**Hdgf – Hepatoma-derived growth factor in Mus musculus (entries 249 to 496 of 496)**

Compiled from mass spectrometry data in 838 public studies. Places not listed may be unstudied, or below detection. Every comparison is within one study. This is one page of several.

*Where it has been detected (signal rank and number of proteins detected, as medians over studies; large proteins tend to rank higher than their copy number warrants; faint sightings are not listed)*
cortical neurons (Mus musculus with West Nile virus) — #1000 of 4800 (1 study)
skeletal muscle — #830 of 3300 (15 studies, middle half 600 to 1100)
brain — #980 of 4400 (40 studies, middle half 750 to 1200)
prefrontal cortex — #1100 of 5600 (4 studies, 550 to 1200)
circle of Willis — #930 of 4000 (1 study)
epididymal white adipose tissue — #1000 of 4800 (5 studies, 850 to 1400)
colon epithelium (Mus musculus with Citrobacter rodentium) — #1200 of 6300 (1 study)
back skin — #890 of 3600 (1 study)
striatum — #1100 of 5100 (9 studies, middle half 930 to 1100)
adipose tissue — #1200 of 6500 (1 study)
cone photoreceptors — #500 of 1100 (1 study)
forepaw — #890 of 3500 (1 study)
prostate — #840 of 3100 (2 studies, 760 to 920)
superior mesenteric artery — #750 of 2400 (1 study)
right atrium — #1100 of 5500 (2 studies, 1000 to 1200)
kidney (Mus musculus with Mouse kidney parvovirus) — #700 of 2100 (1 study)
submandibular gland — #950 of 3900 (1 study)
visceral adipose tissue — #1200 of 6300 (2 studies, 1100 to 1300)
hippocampal neurons — #1300 of 7300 (2 studies, 1300 to 1400)
ileum — #620 of 1600 (3 studies, 570 to 780)
left atrium — #1100 of 5300 (2 studies, 1100 to 1200)
subcutaneous adipose tissue — #1300 of 6200 (2 studies, 1100 to 1400)
cerebral cortex — #1100 of 5000 (13 studies, middle half 720 to 1400)
primary myoblasts — #1100 of 5000 (2 studies, 1100 to 1200)
oocytes and preimplantation embryos — #830 of 2600 (1 study)
aortic arch — #720 of 1900 (2 studies, 680 to 760)
small intestine epithelium — #1100 of 4200 (2 studies)
saliva — #860 of 2700 (1 study)
brown adipose tissue — #1000 of 3800 (10 studies, middle half 700 to 1200)
rectus femoris muscle — #850 of 2700 (1 study)
bone marrow-derived macrophages (Mus musculus with Mycobacterium avium) — #760 of 2100 (1 study)
tendon — #900 of 3000 (2 studies, 490 to 1300)
cultured hippocampal neurons — #1100 of 4400 (1 study)
aorta — #890 of 2800 (6 studies, 460 to 2400)
kidney cortex — #700 of 1700 (2 studies, 540 to 860)
immortalized macrophages — #1000 of 3400 (2 studies, 770 to 1200)
heart endothelial cells — #490 of 820 (1 study)
lung endothelial cells — #520 of 900 (1 study)
tear fluid — #630 of 1300 (2 studies, 620 to 640)
heart — #1100 of 3700 (31 studies, middle half 860 to 1400)
motor cortex — #800 of 2100 (1 study)
bone marrow-derived dendritic cells (Mus musculus with Murine coronavirus) — #880 of 2600 (1 study)
hippocampus — #1200 of 4200 (41 studies, middle half 970 to 1500)
back skin dermis — #790 of 1900 (1 study)
tibialis anterior muscle — #810 of 2000 (3 studies, 600 to 1000)
cortical thymic epithelial cells — #990 of 2900 (1 study)
dentate gyrus — #1100 of 3800 (2 studies, 810 to 1500)
granulosa cells — #1100 of 3200 (1 study)
spinal cord macrophages — #1700 of 8400 (1 study)
bronchoalveolar lavage fluid — #820 of 1900 (2 studies, 500 to 1100)
right ventricle — #1300 of 4900 (3 studies, 970 to 1400)
aortic root — #970 of 2400 (1 study)
skeletal muscle endothelial cells — #560 of 810 (1 study)
cochlea — #710 of 1300 (1 study)
pulmonary artery smooth muscle cells — #990 of 2200 (1 study)
mammary xenograft tumor (Homo sapiens with Mus musculus) — #1900 of 8100 (1 study)
MIN6 cells — #1600 of 5600 (2 studies, 530 to 2700)
monocytic MDSCs — #930 of 1900 (1 study)
heart left ventricle — #1300 of 3500 (6 studies, 600 to 2500)
blood plasma — #1100 of 2400 (1 study)
nucleus accumbens — #1300 of 3600 (2 studies, 1000 to 1700)
cerebrospinal fluid — #1000 of 2000 (2 studies)
ileum (Mus musculus with Schistosoma mansoni) — #750 of 1100 (1 study)
hypothalamus — #1400 of 3900 (7 studies, 430 to 2700)
liver-recruited macrophages — #1600 of 4600 (1 study)
triceps brachii muscle — #1000 of 2000 (1 study)
ascites — #910 of 1500 (2 studies, 720 to 1100)
type II pneumocytes — #1000 of 1600 (1 study)
8-cell embryo — #1600 of 3900 (2 studies, 660 to 2600)
TtT/GF cells — #1200 of 2000 (1 study)
primary neurons — #2500 of 9200 (1 study)
corpus callosum — #1900 of 5100 (2 studies, 1400 to 2400)
spinal cord — #1600 of 3400 (4 studies, 960 to 2300)
quadriceps muscle — #1700 of 3100 (3 studies, 880 to 1700)
reticulocytes — #1600 of 2700 (1 study)
intestinal crypts — #2000 of 3800 (2 studies, 1700 to 2200)
mini-oocytes — #2700 of 6000 (1 study)
lymph node fibroblastic reticular cells — #1900 of 2800 (1 study)
4-cell embryo — #2200 of 3600 (2 studies, 1100 to 3300)
activated CD4+ T cells — #3000 of 4400 (1 study)

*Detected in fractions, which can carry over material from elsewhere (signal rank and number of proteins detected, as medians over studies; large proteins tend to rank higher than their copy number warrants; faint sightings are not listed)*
retina outer nuclear layer, outer nuclear layer — #100 of 3200 (1 study)
dental epithelium, nucleus — #87 of 2000 (1 study)
pancreatic cancer cell lines, culture medium — #54 of 650 (1 study)
brain, RNA-bound proteins (XRNAX) — #63 of 670 (1 study)
embryonic fibroblasts, chromatin gradient fraction 4 — #110 of 1900 (1 study)
epiblast stem cells, chromatin — #180 of 4000 (1 study)
early differentiated embryonic stem cells, chromatin — #190 of 4200 (1 study)
brain microvessels, microvascular fragments — #280 of 9100 (1 study)
embryonic stem cells, chromatin — #180 of 3400 (6 studies, 27 to 770)
cortical cultures, culture medium — #170 of 2500 (1 study)
embryonic fibroblasts, chromatin gradient fraction 5 — #86 of 570 (1 study)
cortical cultures, culture medium (Mus musculus with Human alphaherpesvirus 1) — #200 of 2600 (1 study)
embryonic stem cells, acid-extracted histones — #140 of 1200 (1 study)
iKras PDAC cells, OOPS organic phase — #220 of 2600 (1 study)
8661 pancreatic cancer cells, culture medium — #230 of 2600 (1 study)
astrocytes, culture medium — #260 of 3400 (1 study)
MC3T3-E1 osteoblasts, extracellular vesicles — #120 of 650 (1 study)
embryonic stem cells, nucleus — #310 of 4200 (3 studies, 180 to 530)
pancreatic cancer cells, culture medium — #260 of 2800 (1 study)
stem cells, chromatin — #320 of 4300 (1 study)
bone marrow, cytoplasm — #430 of 7300 (1 study)
hepatocytes, culture medium — #190 of 1400 (1 study)
hepatic stellate cells, cytosol — #300 of 3100 (1 study)
embryonic fibroblasts, culture medium — #270 of 2300 (2 studies, 110 to 420)
retina photoreceptor segments, photoreceptor segments — #310 of 3000 (1 study)
small intestinal epithelial cells, cytosol — #420 of 4900 (1 study)
3T3-J2 fibroblasts, culture medium — #200 of 1100 (1 study)
heart, decellularized extracellular matrix — #310 of 2600 (1 study)
embryonic stem cells, nuclear extract — #350 of 3200 (2 studies, 200 to 500)
embryonic stem cells, cytosol — #360 of 3300 (1 study)
kidney, nuclear extract — #540 of 7200 (1 study)
skeletal muscle, cytosol — #250 of 1500 (1 study)
RAW264.7 cells, extracellular vesicles — #200 of 930 (1 study)
fibroblasts, culture medium — #300 of 1900 (2 studies, 240 to 360)
MC38 cells, culture medium — #300 of 1800 (1 study)
Melan-a cells, culture medium — #210 of 850 (1 study)
9091 pancreatic cancer cells, culture medium — #380 of 2700 (1 study)
C2C12 cells, cytoplasm — #620 of 6900 (1 study)
cancer-associated fibroblasts, culture medium — #440 of 3400 (1 study)
blood plasma, extracellular vesicles — #300 of 1500 (1 study)
bone marrow neutrophils, neutrophil extracellular traps (Mus musculus with SFTS virus) — #510 of 4200 (1 study)
primary hepatocytes, culture medium — #450 of 2900 (1 study)
cerebral cortex, cytosol — #780 of 8200 (1 study)
liver, nuclear extract — #700 of 6500 (1 study)
bone marrow, membranes — #800 of 8500 (1 study)
liver, extracellular matrix — #460 of 2800 (1 study)
primary myoblasts, cytoplasm — #540 of 3800 (1 study)
cytotoxic T cells, culture medium — #280 of 1000 (1 study)
bone marrow neutrophils, neutrophil extracellular traps — #600 of 4600 (1 study)
liver, post-nuclear supernatant — #560 of 3800 (1 study)
lung, nuclear extract — #790 of 7400 (1 study)
mesothelial cells, cytosol — #600 of 4200 (1 study)
bone marrow-derived macrophages, culture medium — #320 of 1200 (1 study)
MH-S cells, extracellular vesicles — #610 of 4300 (1 study)
lung, soluble fraction — #420 of 1900 (1 study)
hippocampus, cytosol — #840 of 7800 (1 study)
gastrocnemius muscle, soluble fraction — #680 of 4300 (1 study)
lung, insoluble fraction — #460 of 2000 (1 study)
induced regulatory T cells, cell surface — #530 of 2400 (1 study)
brain endothelial cells, culture medium — #500 of 2000 (1 study)
pancreas, soluble fraction — #700 of 4000 (1 study)
gonadal white adipocytes, culture medium — #930 of 6900 (1 study)
skeletal muscle, soluble fraction — #650 of 3100 (1 study)
cerebellum, synaptic membranes — #740 of 3000 (1 study)
liver, cytoplasm — #1100 of 6600 (1 study)
embryonic fibroblasts, membranes — #900 of 3700 (1 study)
liver, membranes — #960 of 3500 (1 study)
heart left ventricle, soluble fraction — #1300 of 5500 (1 study)
mesothelial cells, membranes — #1400 of 6000 (1 study)
small intestinal epithelial cells, membranes — #1600 of 6400 (1 study)
cortical neuron soma, soma — #1600 of 5800 (1 study)
C2C12 cells, nucleus — #1700 of 5800 (1 study)
cerebral cortex, synaptoneurosomes — #2200 of 8600 (1 study)

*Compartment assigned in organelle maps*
cytoplasm — liver

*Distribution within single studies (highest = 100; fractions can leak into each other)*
spleen 100, cerebellum 83, lung 47, telencephalon 43, down to heart 32
thymus 100, spleen 77, lung 22, kidney 5
blastocyst 100, morula 66, 8-cell embryo 32, 4-cell embryo 20, down to MII oocytes 9
microglia 100, BV-2 cells 54, cultured microglia 35
cerebellum 100, cerebral cortex 47, hippocampus 44
kidney 100, liver 84, skeletal muscle 75, small intestine 63, down to spleen 28
paw skin 100, dorsal root ganglion 96, sciatic nerve 81, dorsal spinal cord 26
cerebellum 100, olfactory bulb 71, septum 48, frontal cortex 46, down to striatum 45
fractions of 4T1 cells: large extracellular vesicles 100, 2800 g pellet 80, small extracellular vesicles 35, blebbisomes 27, down to motile vesicles 10

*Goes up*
8-cell embryo vs 4-cell embryo, in mouse oocytes and preimplantation embryos: 1.6× (n=3)
trametinib plus nintedanib (3 days) vs untreated, in secreted proteins in concentrated culture supernatant of mouse 9091 pancreatic cancer cells: 1.9× (n=3)
trametinib plus nintedanib (7 days) vs untreated, in secreted proteins in concentrated culture supernatant of mouse 9091 pancreatic cancer cells: 2.6× (n=3)
activated vs naive, in primary B cells from mouse lymph nodes: 1.6× (n=3)
blastocyst vs full-grown oocyte, in blastocysts from C57BL/6J female x PWK/PhJ male mice, cultured in vitro from 8-cell embryos vs full-grown oocytes of C57BL/6J female mice: 410× (n=2)
neonatal vs normal-hearing adult, in cochleae of male BALB/c mice vs cochleae of adult male BALB/c mice: 2.4× (n=3)
4 weeks high-fat diet then 4 weeks chow vs 8 weeks regular chow, in epididymal visceral white adipose tissue of mice: 2.8× (n=5)
heterozygous Chchd10 mutant knock-in vs wild type, in heart tissue of mice: 1.4× (n=4)
IL-4 vs untreated, in cultured primary mouse mast cells: 1.6× (n=4)
morula vs 8-cell embryo, in mouse oocytes and pre-implantation embryos, zona pellucida removed: quantified only in Morula (n=2)
morula vs 8-cell embryo, in mouse oocytes and preimplantation embryos: 2× (n=3)
valinomycin vs vehicle, in mouse NIH-3T3 fibroblasts: 1.6× (n=3)
Pkp2 conditional knockout vs control, in right ventricle of mice: 1.4× (n=5)

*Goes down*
anti-CD40 + IL-4 (40 h) vs naive, in B cells purified from lymph nodes of adult C57BL/6 mice: 1.7× (n=3)
Compound 27 Elovl1 inhibitor (7 days) vs vehicle, in membrane fraction of bone marrow cells from INR leukemic mice co-cultured with bone marrow endothelial cells: 3.6× (n=3)
CD3/CD28 activation for 48 h vs non-stimulated, empty vector, in primary CD4+ T cells from mice transduced with an empty vector: 1.7× (n=4)
CD3/CD28 stimulation for 48 h vs not stimulated, Foxk1 knockout, in CD8+ T cells from wild-type mice: 1.8× (n=4)
wild-type C. rodentium-attached cells (6 dpi) vs uninfected, in EpCAM+ colonic epithelial cells sorted from distal colon of C57BL/6 mice: 1.6× (n=3)
CRM12 C. rodentium-attached cells (6 dpi) vs uninfected, in EpCAM+ colonic epithelial cells sorted from distal colon of C57BL/6 mice: 1.4× (n=3)
CYLD-deficient vs wild-type, day 3 of reprogramming, in mouse embryonic fibroblasts and early iPSC colonies during reprogramming with Yamanaka factors: 1.7× (n=3)
CYLD-deficient vs wild-type, day 4 of reprogramming, in mouse embryonic fibroblasts and early iPSC colonies during reprogramming with Yamanaka factors: 2.3× (n=3)
120 h vs 0 h, in mouse embryonic stem cell-derived gastruloids: 1.6× (n=3)
72 h vs 0 h, in mouse embryonic stem cell-derived gastruloids: 1.6× (n=3)
cardiac-specific Cox10 knockout vs wild type, in heart of young mice: 1.3× (n=5)
day 4 neutrophils vs day 0 progenitors, control cells, in neutrophils differentiated from mouse Hoxb8 cells for 4 days vs mouse Hoxb8 cell-derived progenitors, before differentiation: 1.9× (n=3)
osmotic stress (sucrose 450 mosm/L, 24 h) vs control medium, both mock transfected, in mouse embryonic fibroblast (MEF) cells: 1.8× (n=5)
osmotic stress (sucrose 450 mosm/L, 24 h) vs control medium, both Bpgm knockdown, in mouse embryonic fibroblast (MEF) cells: 1.6× (n=5)
Cln3Δex7/8 homozygous vs control, at 12 months of age, in acutely isolated (CD11b MACS) microglia from mice: 1.5× (n=4)
postnatal day 5 vs day 2, in oocytes isolated from mouse ovaries: 2.3× (n=6)
postnatal day 10 vs day 5, in oocytes isolated from mouse ovaries: 1.6× (n=6)
postnatal day 15 vs day 10, in oocytes isolated from mouse ovaries: 3.2× (n=6)
DMXAA (4 h) vs DMSO, in serum-free conditioned medium of mouse RAW264.7 macrophage cells: 2.8× (n=3)
IFN-γ activation vs resting, in phagosomes isolated from RAW264.7 mouse macrophages: 2.2× (n=3)
activated (CD11a-positive) vs control (CD11a-negative) CD4+ T cells, in wild-type mice, in flow-sorted splenic CD4+ T cells from Plasmodium chabaudi-infected mice at day 6 of infection: 1.8× (n=3)
activated (CD11a-positive) vs control (CD11a-negative) CD4+ T cells, in P2rx7 knockout mice, in flow-sorted splenic CD4+ T cells from Plasmodium chabaudi-infected mice at day 6 of infection: 2.2× (n=3)

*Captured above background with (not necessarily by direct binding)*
EdU pulse vs DMSO control, harvested immediately, in streptavidin pull-downs of EdU-labelled DNA-bound proteins from murine polyomavirus-infected C57 mouse embryonic fibroblasts: 3.1× (n=5)
EdU pulse-chase (2 h) vs DMSO control with 2 h chase, in streptavidin pull-downs of EdU-labelled DNA-bound proteins from murine polyomavirus-infected C57 mouse embryonic fibroblasts: 5.5× (n=5)
wild-type Morc3-3xFLAG rescue pull-down vs untagged control pull-down, in anti-FLAG pull-downs from crosslinked chromatin of mouse embryonic stem cells: quantified only in Morc3 wt rescue (n=3)
HRP-coated E. coli phagosome labeling vs unlabeled E. coli control, in phagosome lumen proximity-labeling pull-downs from immortalized mouse bone marrow-derived macrophages: quantified only in HRP E. coli (n=3)
MCM2-TurboID pull-down vs control, in streptavidin pull-downs of biotinylated proteins from S-phase synchronized mouse NIH3T3 cells: 2.2× (n=2)

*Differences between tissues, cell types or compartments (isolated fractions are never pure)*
MoVes vs small EVs, in extracellular vesicles from mouse 4T1 breast cancer cells: 3.1× lower (n=3)
MoVes vs large EVs, in extracellular vesicles from mouse 4T1 breast cancer cells: 12× lower (n=3)
isolated brain endothelial cells vs full brain tissue, in Mus musculus: 1.7× higher (n=4)
cerebellum vs hippocampus, males, in Mus musculus synaptic membranes: 13× higher (n=4)
cerebellum vs frontal cortex, in Mus musculus: 2× higher (n=8)
secretory progenitors and deep crypt secretory cells vs stem cells, in Mus musculus: 2.2× lower (n=3)
dentate gyrus granule cells vs CA pyramidal cells, in Mus musculus: 3× higher (n=2)
dorsal spinal cord vs dorsal root ganglia, in Mus musculus: 3.7× lower (n=6)
kidney vs liver, ZT7, in Mus musculus nuclear extract: 1.5× higher (n=3)
Lgr5-high cells vs Lgr5-low cells, in Mus musculus: 2.5× higher (n=12)
liver vs brain, in Mus musculus: 1.3× higher (n=2)
lung vs kidney, in Mus musculus: 3.3× higher (n=3)
mesangial cells vs endothelial cells, in Mus musculus: 1.6× lower (n=5)
nucleus vs whole cell input, in mouse neural stem cells: 1.5× higher (n=4)
podocytes vs endothelial cells, in Mus musculus: 1.9× lower (n=5)
outer nuclear layer vs photoreceptor segments, in control mice, in Mus musculus: 3× higher (n=6)
epithelial cell-enriched fraction vs whole jejunum tissue, in Mus musculus: 2× lower (n=9)
TIS vs parental cell lysate, in Mus musculus T-cell blasts: quantified only in CD4 T cells (n=3)
exosomes vs parental cell lysate, in Mus musculus T-cell blasts: 5× lower (n=3)
TIS vs parental cell lysate, in Mus musculus T-cell blasts: 11× lower (n=3)
exosomes vs parental cell lysate, in Mus musculus T-cell blasts: 5.8× lower (n=3)
telencephalon vs cerebellum, in Mus musculus: 1.9× lower (n=4)

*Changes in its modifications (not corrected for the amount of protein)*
S103 phosphorylation (P51859): Ybx1 shRNA knockdown vs non-targeting shRNA, in mouse Ba/F3 pro-B cells expressing JAK2 V617F: 2.6× lower (n=4)
S107 phosphorylation (P51859): BCNU and auranofin (2 h) vs untreated, both stimulated with insulin, in 3T3-L1 adipocytes differentiated in culture from fibroblasts: 2.1× higher (n=4)
S107 phosphorylation (P51859): insulin stimulation vs no insulin, both untreated, in 3T3-L1 adipocytes differentiated in culture from fibroblasts: quantified only in control insulin (n=4)
S107 phosphorylation (P51859): insulin (100 nM, 10 min) vs no insulin, in control cells, in mouse 3T3-L1 adipocytes differentiated in culture: 12× higher (n=6)
S107 phosphorylation (P51859): insulin (100 nM, 10 min) vs no insulin, in dexamethasone-treated cells, in mouse 3T3-L1 adipocytes differentiated in culture: 11× higher (n=4)
S107 phosphorylation (P51859): insulin (100 nM, 10 min) vs no insulin, in TNF-treated cells, in mouse 3T3-L1 adipocytes differentiated in culture: 9.4× higher (n=4)
S107 phosphorylation (P51859): insulin (100 nM, 10 min) vs no insulin, in MPQ-treated cells, in mouse 3T3-L1 adipocytes differentiated in culture: 16× higher (n=4); this study has 2 more such comparisons
S107 phosphorylation (P51859): EPO vs untreated, wild-type JAK2, in mouse Ba/F3 pro-B cells expressing JAK2: 4.6× higher (n=4)
S107 phosphorylation (P51859): ruxolitinib and EPO vs EPO alone, wild-type JAK2, in mouse Ba/F3 pro-B cells expressing JAK2: quantified only in WT EPO (n=4)
S107 phosphorylation (P51859): 5 min of epiblast-like cell induction vs untreated, in mouse embryonic stem cells (E14TG2a) differentiated towards epiblast-like cells: 5.4× higher (n=4)
S107 phosphorylation (P51859): 30 min of epiblast-like cell induction vs untreated, in mouse embryonic stem cells (E14TG2a) differentiated towards epiblast-like cells: 3.2× higher (n=4)
S107 phosphorylation (P51859): 32 °C vs 37 °C, both in 350 mOsm/l medium, in quiescent primary lung fibroblasts from mice, grown to confluence in culture: 2.5× lower (n=2)
S128 phosphorylation (P51859): 450 mOsm/l medium vs 350 mOsm/l control, both at 37 °C, in quiescent primary lung fibroblasts from mice, grown to confluence in culture: 1.3× higher (n=2)
S132 phosphorylation (P51859): MEK inhibitor vs DMSO, in mouse Ba/F3 pro-B cells expressing JAK2 V617F: 2.7× higher (n=4)
S132 phosphorylation (P51859): BVD-523 vs no inhibitor, Erk1 R84S, day 3, in mouse NIH3T3 cell clones stably expressing human Erk1: 1.8× higher (n=3)
S133 phosphorylation (P51859): BVD-523 vs no inhibitor, Erk1 R84S, day 3, in mouse NIH3T3 cell clones stably expressing human Erk1: 1.7× higher (n=3)
S165 phosphorylation (P51859): quizartinib (24 h) vs untreated, in mouse Ba/F3 cells expressing FLT3-ITD with the insertion in the juxtamembrane domain: 1.8× higher (n=4)
S165 phosphorylation (P51859): P301S (PS19) tauopathy model vs wild type, in brain (anterior left hemisphere) of mice: 5.8× lower (n=4)
S172 phosphorylation (P51859): pilocarpine-induced status epilepticus vs mock treatment, both 4 h after, diazepam given to both, in hippocampus of adult male C57BL/6N mice: 2.9× higher (n=4)
S172 phosphorylation (P51859): pilocarpine-induced status epilepticus vs mock treatment, both 24 h after, diazepam given to both, in hippocampus of adult male C57BL/6N mice: 2.3× higher (n=4)
S202 phosphorylation (P51859): antimycin A vs untreated, both insulin-stimulated, in mouse 3T3-L1 adipocytes differentiated in culture: 1.6× higher (n=4)
S202 phosphorylation (P51859): EPO vs untreated, wild-type JAK2, in mouse Ba/F3 pro-B cells expressing JAK2: 1.7× lower (n=4)
T200 phosphorylation (P51859): JAK2 V617F vs wild-type JAK2, both untreated, in mouse Ba/F3 pro-B cells expressing JAK2: 2.1× higher (n=4)